## Macaca mulatta HNRNPD (Heterogeneous nuclear ribonucleoprotein D0)

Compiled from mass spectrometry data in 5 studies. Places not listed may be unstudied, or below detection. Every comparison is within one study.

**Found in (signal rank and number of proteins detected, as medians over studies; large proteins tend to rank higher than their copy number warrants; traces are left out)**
- thymus — no. 56 of 6800 (1 study)
- pituitary gland — no. 98 of 7200 (1 study)
- ovary — no. 120 of 4400 (1 study)
- adrenal gland — no. 180 of 7100 (1 study)
- uterus — no. 150 of 4800 (1 study)
- spleen — no. 190 of 6400 (1 study)
- fallopian tube — no. 210 of 6400 (1 study)
- lung — no. 210 of 6200 (1 study)
- pancreas — no. 220 of 5300 (1 study)
- ileocecum — no. 250 of 5300 (1 study)
- thyroid gland — no. 270 of 5000 (1 study)
- kidney — no. 300 of 5900 (1 study)
- facial skin — no. 230 of 3400 (1 study)
- stomach — no. 330 of 6600 (1 study)
- supramarginal gyrus — no. 330 of 6200 (1 study)
- superior temporal gyrus — no. 340 of 6000 (1 study)
- skin of back — no. 340 of 5300 (1 study)
- duodenum — no. 360 of 5900 (1 study)
- cecum — no. 380 of 6500 (1 study)
- hippocampus — no. 360 of 5800 (1 study)
- primary visual cortex — no. 170 of 1200 (1 study)
- carotid artery — no. 410 of 4500 (1 study)
- frontal pole — no. 510 of 6000 (1 study)
- hypothalamus — no. 560 of 6100 (1 study)
- entorhinal cortex — no. 260 of 1300 (1 study)
- liver — no. 570 of 4900 (1 study)
- femoral artery — no. 540 of 3500 (1 study)
- aortic arch — no. 660 of 4800 (1 study)
- femoral vein — no. 610 of 3300 (1 study)
- dorsolateral prefrontal cortex — no. 370 of 1100 (1 study)
- heart — no. 790 of 3300 (1 study)
- skeletal muscle — no. 800 of 2000 (1 study)
- seminal plasma — no. 1100 of 1600 (1 study)

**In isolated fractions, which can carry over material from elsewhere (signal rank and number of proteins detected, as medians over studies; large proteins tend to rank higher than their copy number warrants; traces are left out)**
- prefrontal cortex, heat-stable fraction — no. 140 of 1200 (1 study)

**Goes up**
- albumin-depleted amniotic fluid from pregnant rhesus macaques; gestation day 110 vs day 85: 1.7x (n=7)